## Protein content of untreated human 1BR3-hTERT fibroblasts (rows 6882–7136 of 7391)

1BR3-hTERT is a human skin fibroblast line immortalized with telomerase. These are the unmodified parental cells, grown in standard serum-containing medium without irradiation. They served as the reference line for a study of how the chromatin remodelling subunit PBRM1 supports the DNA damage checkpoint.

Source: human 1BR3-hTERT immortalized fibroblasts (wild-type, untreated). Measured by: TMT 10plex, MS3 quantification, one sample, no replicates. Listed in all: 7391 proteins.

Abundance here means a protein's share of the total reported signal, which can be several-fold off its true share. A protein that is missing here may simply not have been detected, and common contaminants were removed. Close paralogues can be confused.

| Gene name | Abundance (ppm) |
| --- | --- |
| CHD7 | 5.3 |
| CDC25B | 5.3 |
| KIAA0930 | 5.3 |
| ZC4H2 | 5.3 |
| DKK1 | 5.3 |
| MAMDC2 | 5.3 |
| SCOC | 5.3 |
| SEMA3A | 5.3 |
| SCYL3 | 5.2 |
| IFFO1 | 5.2 |
| BLTP2 | 5.2 |
| NMRK1 | 5.2 |
| Mgu | 5.2 |
| TIMM17A | 5.2 |
| PLEKHA4 | 5.2 |
| PLXNB3 | 5.2 |
| KLHL7 | 5.2 |
| EEIG2 | 5.2 |
| RIN2 | 5.2 |
| TAGLN3 | 5.2 |
| DVL1P1 | 5.1 |
| FLYWCH1 | 5.1 |
| RUSC2 | 5.1 |
| CASP7 | 5.1 |
| IL4R | 5.1 |
| MAN2B2 | 5.1 |
| RHBDD3 | 5.1 |
| AP1S2 | 5.1 |
| RIN3 | 5.1 |
| COQ3 | 5.1 |
| TMEM175 | 5 |
| ARID4A | 5 |
| MAST4 | 5 |
| SHISA4 | 5 |
| MAP3K3 | 5 |
| TK2 | 5 |
| EEF1AKMT2 | 5 |
| VLDLR | 4.9 |
| PERP | 4.9 |
| CCSER2 | 4.9 |
| WDR53 | 4.9 |
| CDH10 | 4.9 |
| EDEM2 | 4.9 |
| STEAP1B | 4.9 |
| RHOQ | 4.9 |
| TRAF3IP2 | 4.8 |
| FAM167A | 4.8 |
| TSPYL4 | 4.8 |
| LATS1 | 4.8 |
| CEP350 | 4.8 |
| VAMP2 | 4.8 |
| PLXNA2 | 4.8 |
| NADSYN1 | 4.8 |
| NOMO1 | 4.7 |
| EDEM1 | 4.7 |
| TNRC6C | 4.7 |
| SEPHS2 | 4.7 |
| AOX1 | 4.7 |
| CNTLN | 4.7 |
| NEK3 | 4.7 |
| PIGX | 4.7 |
| TMEM62 | 4.7 |
| TMEM131L | 4.7 |
| DNAJC14 | 4.7 |
| RAB3A | 4.7 |
| ATP5MF | 4.7 |
| RNF121 | 4.7 |
| RPP25 | 4.7 |
| CDCA7L | 4.7 |
| RPS27L | 4.6 |
| IFIT2 | 4.6 |
| NOTCH3 | 4.6 |
| SGCE | 4.6 |
| FOXM1 | 4.6 |
| SKI | 4.6 |
| MZT2A | 4.6 |
| YIPF4 | 4.6 |
| IFRD1 | 4.5 |
| WWC3 | 4.5 |
| TRIM27 | 4.5 |
| FIRRM | 4.5 |
| DPH3 | 4.4 |
| KLHL9 | 4.4 |
| PTPRB | 4.4 |
| COX7A2L | 4.4 |
| FGF1 | 4.4 |
| BCLAF3 | 4.4 |
| EPDR1 | 4.4 |
| BCL7A | 4.4 |
| KIAA1549L | 4.3 |
| LRRN4CL | 4.3 |
| LIMK2 | 4.3 |
| HOXC8 | 4.3 |
| TECPR1 | 4.3 |
| PKIA | 4.3 |
| PRIMPOL | 4.3 |
| LTBP3 | 4.3 |
| FAM76A | 4.3 |
| GYPC | 4.3 |
| HDAC4 | 4.3 |
| TBC1D20 | 4.3 |
| DUS1L | 4.3 |
| TMEM120B | 4.3 |
| ZDHHC3 | 4.3 |
| FOXJ2 | 4.3 |
| PRKAA2 | 4.2 |
| ANKRD35 | 4.2 |
| IFITM3 | 4.2 |
| NIN | 4.2 |
| ARSD | 4.2 |
| TRIM14 | 4.2 |
| MTHFSD | 4.2 |
| TMEM38B | 4.2 |
| SLC22A4 | 4.1 |
| AFTPH | 4.1 |
| TRAK1 | 4.1 |
| RHOBTB3 | 4.1 |
| INA | 4.1 |
| CENPI | 4.1 |
| IFT172 | 4.1 |
| PCBP4 | 4.1 |
| APPBP2 | 4.1 |
| AFG1L | 4.1 |
| EVA1A | 4.1 |
| DPF3 | 4.1 |
| NPEPL1 | 4 |
| ZNF532 | 4 |
| CARD6 | 4 |
| NCKAP5L | 4 |
| GPR180 | 4 |
| MITF | 4 |
| KRT7 | 4 |
| SH2B3 | 4 |
| RCHY1 | 4 |
| ZBTB20 | 3.9 |
| ESCO2 | 3.9 |
| LHPP | 3.9 |
| ZNF536 | 3.9 |
| CSGALNACT2 | 3.9 |
| WDR13 | 3.9 |
| TRIQK | 3.9 |
| KDM4B | 3.8 |
| TMEM104 | 3.8 |
| TBC1D9 | 3.8 |
| GPBP1 | 3.8 |
| WDR35 | 3.8 |
| BMPER | 3.8 |
| ZNF845 | 3.8 |
| LYSMD3 | 3.8 |
| ARHGAP6 | 3.8 |
| ARRDC1 | 3.8 |
| MXRA5 | 3.8 |
| FAM174A | 3.8 |
| CPEB4 | 3.8 |
| USP30 | 3.8 |
| AGAP3 | 3.8 |
| DHX35 | 3.7 |
| BRD1 | 3.7 |
| GAN | 3.7 |
| AKR1C2 | 3.7 |
| MTSS1 | 3.7 |
| ARG2 | 3.7 |
| APBA3 | 3.7 |
| IFT56 | 3.7 |
| IL10RB | 3.7 |
| MYO1G | 3.7 |
| TCP11L2 | 3.7 |
| ATRAID | 3.6 |
| DYNC1I1 | 3.6 |
| BRAF | 3.6 |
| FLVCR1 | 3.6 |
| RNF185 | 3.6 |
| TBC1D7 | 3.6 |
| VSIR | 3.6 |
| MTMR3 | 3.6 |
| RPP21 | 3.6 |
| MRFAP1 | 3.6 |
| F2R | 3.6 |
| WASF3 | 3.5 |
| OCLN | 3.5 |
| PXK | 3.5 |
| MAPKAPK5 | 3.5 |
| SH3BP5 | 3.5 |
| SAMD9L | 3.5 |
| KLHL36 | 3.5 |
| CFAP410 | 3.5 |
| ADISSP | 3.5 |
| TMSB4X | 3.5 |
| MAML1 | 3.5 |
| UPRT | 3.4 |
| NACC2 | 3.4 |
| TSHZ3 | 3.4 |
| IGFBP6 | 3.4 |
| UVSSA | 3.4 |
| SMARCD3 | 3.4 |
| CNTROB | 3.4 |
| RALGAPA2 | 3.4 |
| YJU2B | 3.4 |
| RLIM | 3.4 |
| GAS2L1 | 3.4 |
| QPRT | 3.4 |
| VEGFC | 3.4 |
| RENBP | 3.4 |
| TMEM94 | 3.4 |
| CDIN1 | 3.4 |
| FRMD5 | 3.4 |
| RAB4A | 3.4 |
| LRRC20 | 3.4 |
| FAM168A | 3.3 |
| IQGAP2 | 3.3 |
| PIGO | 3.3 |
| PSG4 | 3.3 |
| BTN3A2 | 3.3 |
| REV3L | 3.3 |
| NRDE2 | 3.3 |
| TMEM41B | 3.3 |
| NBPF9 | 3.3 |
| NFATC3 | 3.2 |
| STX17 | 3.2 |
| SLC35A5 | 3.2 |
| MFSD11 | 3.2 |
| DENND4A | 3.2 |
| PRKAB2 | 3.2 |
| PTPN18 | 3.2 |
| ALMS1 | 3.2 |
| UBTD2 | 3.2 |
| GGNBP2 | 3.2 |
| EBF3 | 3.2 |
| SLC67A1 | 3.2 |
| RFFL | 3.2 |
| LRRC32 | 3.1 |
| MAF1 | 3.1 |
| SESN2 | 3.1 |
| ZNF131 | 3.1 |
| B4GALNT1 | 3.1 |
| TRIM68 | 3.1 |
| STRIP2 | 3.1 |
| PHKG2 | 3.1 |
| SERINC2 | 3.1 |
| FBH1 | 3.1 |
| ZMIZ2 | 3.1 |
| CALHM2 | 3.1 |
| TLE5 | 3.1 |
| BAP1 | 3.1 |
| MTERF4 | 3.1 |
| NHS | 3 |
| RCCD1 | 3 |
| GSTM1 | 3 |
| BDH2 | 3 |
| MFSD8 | 3 |
| TFPI2 | 3 |
| SH3RF3 | 3 |
| TRERF1 | 2.9 |
| KDM6A | 2.9 |
| F13A1 | 2.9 |